== MAP1B (Methionine aminopeptidase 1B, chloroplastic) in Arabidopsis thaliana [Q9FV52] ==

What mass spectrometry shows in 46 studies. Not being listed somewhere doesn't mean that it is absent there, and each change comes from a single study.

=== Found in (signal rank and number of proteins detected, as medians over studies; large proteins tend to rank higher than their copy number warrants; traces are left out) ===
  rosette  rank 750 of 3100 (4 studies, 320 to 890)
  mature pollen  rank 1100 of 3700 (1 study)
  whole plant  rank 1200 of 4600 (5 studies, 970 to 2100)
  seedling  rank 1200 of 3900 (18 studies, middle half 950 to 1500)
  leaf  rank 1100 of 3000 (9 studies, middle half 880 to 1300)
  shoot  rank 1500 of 4400 (5 studies, 970 to 2500)
  seedling (Arabidopsis thaliana with Actinacidiphila bryophytorum)  rank 1200 of 2400 (1 study)
  seedling (Arabidopsis thaliana with Actinacidiphila cocklensis)  rank 1400 of 2400 (1 study)
  cell suspension culture  rank 2600 of 4800 (1 study)
  leaf epidermis  rank 2400 of 3700 (1 study)
  seed  rank 4800 of 7800 (1 study)

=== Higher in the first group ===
  cold acclimation vs non-acclimated [apoplastic cell wall-associated proteins extracted with CaCl2 from rosettes of Arabidopsis thaliana accession Col-0]: 2.2× (n=4)
  48 h vs 26 h after imbibition [seeds of Arabidopsis thaliana Col-0]: 4.3× (n=3)
  clpc1 mutant vs wild type [seedlings of Arabidopsis thaliana Col-0]: 2.1× (n=3)
  gun1-101 clpc1 double mutant (20 days) vs wild type (11 days) [seedlings of Arabidopsis thaliana Col-0]: 1.9× (n=3)
  24 h white light vs 0 h (etiolated) [whole seedlings of Arabidopsis thaliana Col-0 grown 3 days in the dark]: 1.7× (n=3)
  72 h white light vs 0 h (etiolated) [whole seedlings of Arabidopsis thaliana Col-0 grown 3 days in the dark]: 1.8× (n=3)
  bpg2-2 mutant vs wild type [3-day-old Arabidopsis thaliana seedlings]: 1.9× (n=3)
  var1-1 mutant vs wild type, under cold stress at 12 °C [whole Arabidopsis thaliana plants]: 2.1× (n=3)

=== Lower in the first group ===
  Cvi-0 vs Col-0, imbibed seeds, monosomal fraction [seeds of Arabidopsis thaliana accession Cvi-0 vs seeds of Arabidopsis thaliana accession Col-0]: 3.4× (n=3)
  rof1 rof2 double mutant vs wild type, both at 22 °C [rof1 rof2 double mutant Arabidopsis thaliana seedlings vs wild-type Arabidopsis thaliana seedlings]: 2.3× (n=3)
  nitrogen starvation vs control with nitrogen [Arabidopsis thaliana Col-0 plants]: 8.2× (n=4)
  carbon starvation vs control with carbon, in atg5 knockout [Arabidopsis thaliana plants]: 2.8× (n=4)
  nitrogen starvation vs control with nitrogen, in atg5 knockout [Arabidopsis thaliana plants]: 20× (n=4)
  carbon starvation vs control with carbon, in atg7 knockout [Arabidopsis thaliana plants]: 2.3× (n=4); this study has 2 more such comparisons